## Dynein light chain Tctex-type (dlc1), Schizosaccharomyces pombe

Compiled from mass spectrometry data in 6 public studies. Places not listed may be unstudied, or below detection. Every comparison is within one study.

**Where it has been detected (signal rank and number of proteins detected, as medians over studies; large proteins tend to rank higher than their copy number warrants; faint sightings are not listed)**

cultured cells; no. 970 of 2400 (4 studies, 800 to 1300)

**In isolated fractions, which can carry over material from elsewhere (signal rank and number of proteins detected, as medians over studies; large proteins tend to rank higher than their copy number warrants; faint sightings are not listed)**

cultured cells, culture medium; no. 620 of 2800 (1 study)

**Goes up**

phosphate-free medium for 8 h vs before starvation [Schizosaccharomyces pombe whole-cell lysates]: 1.4×
phosphate-free medium for 12 h vs before starvation [Schizosaccharomyces pombe whole-cell lysates]: 1.3×
phosphate-free medium for 24 h vs before starvation [Schizosaccharomyces pombe whole-cell lysates]: 1.4×